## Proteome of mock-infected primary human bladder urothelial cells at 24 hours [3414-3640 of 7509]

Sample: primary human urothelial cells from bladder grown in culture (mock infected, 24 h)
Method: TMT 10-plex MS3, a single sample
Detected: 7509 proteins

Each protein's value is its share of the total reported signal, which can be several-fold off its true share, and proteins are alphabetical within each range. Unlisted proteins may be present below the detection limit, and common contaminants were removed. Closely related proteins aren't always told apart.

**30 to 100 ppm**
Gene,Protein
ABHD10,"Palmitoyl-protein thioesterase ABHD10, mitochondrial"
ACOT13,Acyl-coenzyme A thioesterase 13
ACP1,Low molecular weight phosphotyrosine protein phosphatase
ACSS2,"Acetyl-coenzyme A synthetase, cytoplasmic"
AKR1C2,Aldo-keto reductase family 1 member C2
AKR7A2,Aflatoxin B1 aldehyde reductase member 2
ANP32E,Acidic leucine-rich nuclear phosphoprotein 32 family member E
AP1M1,AP-1 complex subunit mu-1
ARF5,ADP-ribosylation factor 5
ARFGAP3,ADP-ribosylation factor GTPase-activating protein 3
ARHGAP27,Rho GTPase-activating protein 27
ARPC4,Actin-related protein 2/3 complex subunit 4
ARPC5,Actin-related protein 2/3 complex subunit 5
ATXN3,Ataxin-3
BABAM1,BRISC and BRCA1-A complex member 1
BCL2L12,Bcl-2-like protein 12
BCL9L,B-cell CLL/lymphoma 9-like protein
BECN1,Beclin-1
BRK1,Protein BRICK1
BTBD8,BTB/POZ domain-containing protein 8
CAMKK2,Calcium/calmodulin-dependent protein kinase kinase 2
CAPN15,Calpain-15
CASP10,Caspase-10
CAVIN3,Caveolae-associated protein 3
CCDC9B,Coiled-coil domain-containing protein 9B
CCNK,Cyclin-K
CCNT1,Cyclin-T1
CDC123,Translation initiation factor eIF2 assembly protein
CDC42EP5,Cdc42 effector protein 5
CDK16,Cyclin-dependent kinase 16
CEP192,Centrosomal protein of 192 kDa
CFDP1,Craniofacial development protein 1
CHAF1B,Chromatin assembly factor 1 subunit B
CIAO3,Cytosolic iron-sulfur assembly component 3
CIC,Protein capicua homolog
CNOT10,CCR4-NOT transcription complex subunit 10
CNOT6L,CCR4-NOT transcription complex subunit 6-like
COMMD1,COMM domain-containing protein 1
COMMD10,COMM domain-containing protein 10
CSRP2,Cysteine and glycine-rich protein 2
CTBP2,C-terminal-binding protein 2
CYB5B,Cytochrome b5 type B
DBI,Acyl-CoA-binding protein
DCAKD,Dephospho-CoA kinase domain-containing protein
DDX28,Probable ATP-dependent RNA helicase DDX28
DDX3Y,ATP-dependent RNA helicase DDX3Y
DDX52,Probable ATP-dependent RNA helicase DDX52
DGCR8,Microprocessor complex subunit DGCR8
DHDDS,Dehydrodolichyl diphosphate synthase complex subunit DHDDS
DNAJC17,DnaJ homolog subfamily C member 17
DOCK11,Dedicator of cytokinesis protein 11
DOP1B,Protein DOP1B
DPP7,Dipeptidyl peptidase 2
DTNBP1,Dysbindin
EHD3,EH domain-containing protein 3
EMC2,ER membrane protein complex subunit 2
EMD,Emerin
ENOPH1,Enolase-phosphatase E1
EPN1,Epsin-1
ERBB2,Receptor tyrosine-protein kinase erbB-2
FANCD2,Fanconi anemia group D2 protein
FIBP,Acidic fibroblast growth factor intracellular-binding protein
FIGNL1,Fidgetin-like protein 1
FN3KRP,Ketosamine-3-kinase
FOCAD,Focadhesin
FPGT,Fucose-1-phosphate guanylyltransferase
GBP3,Guanylate-binding protein 3
GNE,Bifunctional UDP-N-acetylglucosamine 2-epimerase/N-acetylmannosamine kinase
GNS,N-acetylglucosamine-6-sulfatase
GOLM1,Golgi membrane protein 1
GOLPH3,Golgi phosphoprotein 3
GOLPH3L,Golgi phosphoprotein 3-like
GOSR1,Golgi SNAP receptor complex member 1
GPATCH4,G patch domain-containing protein 4
GRPEL2,"GrpE protein homolog 2, mitochondrial"
GTF3C3,General transcription factor 3C polypeptide 3
H1-10,Histone H1.10
HAUS8,HAUS augmin-like complex subunit 8
HDAC1,Histone deacetylase 1
HEXIM1,Protein HEXIM1
HIRA,Protein HIRA
HLA-A,"HLA class I histocompatibility antigen, A alpha chain"
HRAS,GTPase HRas
HSBP1,Heat shock factor-binding protein 1
HSPA2,Heat shock-related 70 kDa protein 2
ICE2,Little elongation complex subunit 2
IFI35,Interferon-induced 35 kDa protein
IFIH1,Interferon-induced helicase C domain-containing protein 1
IL1B,Interleukin-1 beta
INTS11,Integrator complex subunit 11
IRF2BP2,Interferon regulatory factor 2-binding protein 2
ITPK1,Inositol-tetrakisphosphate 1-kinase
ITPKC,Inositol-trisphosphate 3-kinase C
JPT1,Jupiter microtubule associated homolog 1
KAT7,Histone acetyltransferase KAT7
KDM5A,Lysine-specific demethylase 5A
KHNYN,Protein KHNYN
KIDINS220,Kinase D-interacting substrate of 220 kDa
LPCAT4,Lysophospholipid acyltransferase LPCAT4
LRRC57,Leucine-rich repeat-containing protein 57
LSM3,U6 snRNA-associated Sm-like protein LSm3
LSR,Lipolysis-stimulated lipoprotein receptor
LTBR,Tumor necrosis factor receptor superfamily member 3
LYPLA1,Acyl-protein thioesterase 1
LZIC,Protein LZIC
MAK16,Protein MAK16 homolog
MAP1S,Microtubule-associated protein 1S
MAP2K4,Dual specificity mitogen-activated protein kinase kinase 4
MARF1,Meiosis regulator and mRNA stability factor 1
MBIP,MAP3K12-binding inhibitory protein 1
MCCC1,"Methylcrotonoyl-CoA carboxylase subunit alpha, mitochondrial"
MCUR1,Mitochondrial calcium uniporter regulator 1
MECP2,Methyl-CpG-binding protein 2
MFF,Mitochondrial fission factor
MGMT,Methylated-DNA--protein-cysteine methyltransferase
MRPL40,Large ribosomal subunit protein mL40
MRPL50,Large ribosomal subunit protein mL50
MRRF,"Ribosome-recycling factor, mitochondrial"
MSH3,DNA mismatch repair protein Msh3
MTCH1,Mitochondrial carrier homolog 1
MTCH2,Mitochondrial carrier homolog 2
MTMR3,"Phosphatidylinositol-3,5-bisphosphate 3-phosphatase MTMR3"
MVB12A,Multivesicular body subunit 12A
NAPRT,Nicotinate phosphoribosyltransferase
NDUFAB1,"Acyl carrier protein, mitochondrial"
NDUFB9,NADH dehydrogenase [ubiquinone] 1 beta subcomplex subunit 9
NDUFS7,"NADH dehydrogenase [ubiquinone] iron-sulfur protein 7, mitochondrial"
NEFM,Neurofilament medium polypeptide
NHP2,H/ACA ribonucleoprotein complex subunit 2
NIF3L1,NIF3-like protein 1
NISCH,Nischarin
NOM1,Nucleolar MIF4G domain-containing protein 1
NOP9,Nucleolar protein 9
NR2C2,Nuclear receptor subfamily 2 group C member 2
NUDCD1,NudC domain-containing protein 1
NUDT1,Oxidized purine nucleoside triphosphate hydrolase
NUF2,Kinetochore protein Nuf2
NUP62,Nuclear pore glycoprotein p62
OCIAD2,OCIA domain-containing protein 2
ODF2,Outer dense fiber protein 2
OGFOD1,Prolyl 3-hydroxylase OGFOD1
OTULIN,Ubiquitin thioesterase otulin
PAK3,Serine/threonine-protein kinase PAK 3
PANK2,"Pantothenate kinase 2, mitochondrial"
PARP2,Poly [ADP-ribose] polymerase 2
PDCD6,Programmed cell death protein 6
PLBD2,Putative phospholipase B-like 2
POLD3,DNA polymerase delta subunit 3
POLR3E,DNA-directed RNA polymerase III subunit RPC5
PPIL4,Peptidyl-prolyl cis-trans isomerase-like 4
PPP1R9B,Neurabin-2
PPP2CA,Serine/threonine-protein phosphatase 2A catalytic subunit alpha isoform
PRAG1,Inactive tyrosine-protein kinase PRAG1
PRDX3,"Thioredoxin-dependent peroxide reductase, mitochondrial"
PROSER2,Proline and serine-rich protein 2
PSMB3,Proteasome subunit beta type-3
PTAR1,Protein prenyltransferase alpha subunit repeat-containing protein 1
PTPN2,Tyrosine-protein phosphatase non-receptor type 2
PURB,Transcriptional regulator protein Pur-beta
PUS7L,Pseudouridylate synthase PUS7L
PYROXD1,Pyridine nucleotide-disulfide oxidoreductase domain-containing protein 1
RAB31,Ras-related protein Rab-31
RAB6A,Ras-related protein Rab-6A
RANBP9,Ran-binding protein 9
RBM12B,RNA-binding protein 12B
RBM34,RNA-binding protein 34
RBM42,RNA-binding protein 42
RBMS2,"RNA-binding motif, single-stranded-interacting protein 2"
RGPD5,RANBP2-like and GRIP domain-containing protein 5/6
RHPN2,Rhophilin-2
RICTOR,Rapamycin-insensitive companion of mTOR
RIN2,Ras and Rab interactor 2
RNF31,E3 ubiquitin-protein ligase RNF31
RPA2,Replication protein A 32 kDa subunit
RPL22L1,60S ribosomal protein L22-like 1
RPL36,Large ribosomal subunit protein eL36
RRAGB,Ras-related GTP-binding protein B
RRAS,Ras-related protein R-Ras
SAMHD1,Deoxynucleoside triphosphate triphosphohydrolase SAMHD1
SASH1,SAM and SH3 domain-containing protein 1
SBF2,Myotubularin-related protein 13
SCAF1,"Splicing factor, arginine/serine-rich 19"
SCRN1,Secernin-1
SDAD1,Protein SDA1 homolog
SDF2,Stromal cell-derived factor 2
SF3B6,Splicing factor 3B subunit 6
SLC25A22,Mitochondrial glutamate carrier 1
SLC2A1,"Solute carrier family 2, facilitated glucose transporter member 1"
SMARCAD1,SWI/SNF-related matrix-associated actin-dependent regulator of chromatin subfamily A containing DEAD/H box 1
SNRPB,Small nuclear ribonucleoprotein-associated proteins B and B'
SPG11,Spatacsin
SPG7,Mitochondrial inner membrane m-AAA protease component paraplegin
SRPK1,SRSF protein kinase 1
STAP2,Signal-transducing adaptor protein 2
STRADA,STE20-related kinase adapter protein alpha
STX3,Syntaxin-3
SYPL1,Synaptophysin-like protein 1
TAF7,Transcription initiation factor TFIID subunit 7
TDRD7,Tudor domain-containing protein 7
TIMM13,Mitochondrial import inner membrane translocase subunit Tim13
TNFAIP2,Tumor necrosis factor alpha-induced protein 2
TNPO2,Transportin-2
TPD52,Tumor protein D52
TRIM22,E3 ubiquitin-protein ligase TRIM22
TSNAX,Translin-associated protein X
TSPO,Translocator protein
TSPYL5,Testis-specific Y-encoded-like protein 5
TSTD1,Thiosulfate:glutathione sulfurtransferase
TTK,Dual specificity protein kinase TTK
UBE2K,Ubiquitin-conjugating enzyme E2 K
UBE4A,Ubiquitin conjugation factor E4 A
UBR7,Putative E3 ubiquitin-protein ligase UBR7
UCHL1,Ubiquitin carboxyl-terminal hydrolase isozyme L1
UEVLD,Ubiquitin-conjugating enzyme E2 variant 3
UPP1,Uridine phosphorylase 1
UQCC2,Ubiquinol-cytochrome c reductase complex assembly factor 2
VPS18,Vacuolar protein sorting-associated protein 18 homolog
WDFY3,WD repeat and FYVE domain-containing protein 3
WDR73,Integrator complex assembly factor WDR73
WIPI2,WD repeat domain phosphoinositide-interacting protein 2
ZBTB21,Zinc finger and BTB domain-containing protein 21
ZBTB7B,Zinc finger and BTB domain-containing protein 7B
ZKSCAN1,Zinc finger protein with KRAB and SCAN domains 1
ZNF281,Zinc finger protein 281
ZNF451,E3 SUMO-protein ligase ZNF451
ZNF609,Zinc finger protein 609
ZNHIT6,Box C/D snoRNA protein 1